# Amino acids, amines and related polar metabolites in human left ventricular myocardium from non-diseased donor hearts

Left ventricular muscle was taken from the anterior wall of human donor hearts that were healthy but could not be used for transplantation. It was collected before circulatory death and snap-frozen. Polar metabolites were measured by targeted LC-MS/MS on a hydrophilic-interaction (HILIC) column, so only compounds on a predefined panel could be detected.

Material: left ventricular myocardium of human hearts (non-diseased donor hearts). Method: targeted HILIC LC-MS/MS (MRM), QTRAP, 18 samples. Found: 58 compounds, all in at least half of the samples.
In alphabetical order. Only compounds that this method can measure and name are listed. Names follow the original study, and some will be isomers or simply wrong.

1-Methylhistamine
2-Methylbutyrylcarnitine
5-Aminolevulinic acid
5-Hydroxyindoleacetic acid
Acetoacetic acid
Acetylcholine
Adenosine
ADMA
Alanine
Aminoadipic acid
Anserine
Arginine
Asparagine
Aspartic acid
beta-Alanine
Betaine
cAMP
CAR 2:0
CAR 4:0
Carnitine
Carnosine
Choline
Citrulline
Creatine
Cysteamine
Deoxyadenosine
Deoxycytidine
Glutamic acid
Glutamine
Glycine
Histamine
Histidine
Homocysteine
Homoserine
Isoleucine
Kynurenic acid
Leucine
Lysine
Methionine
N-Acetylglutamine
NG-Monomethylarginine
Ornithine
Phenylalanine
Proline
Purine
Pyridoxine
Serine
Serotonin
Spermine
Taurine
Threonine
Thyroxine
trans-4-Hydroxyproline
Trimethylamine N-oxide
Tryptophan
Tyrosine
Uridine
Valine

This is a fixed panel of amino acids, acylcarnitines, nucleosides and amines, so a metabolite's presence reflects panel design more than discovery. The panel includes compounds typical of heart muscle, such as creatine, carnosine, anserine, carnitine and taurine. Some entries, such as thyroxine and trimethylamine N-oxide, probably come from blood remaining in the tissue.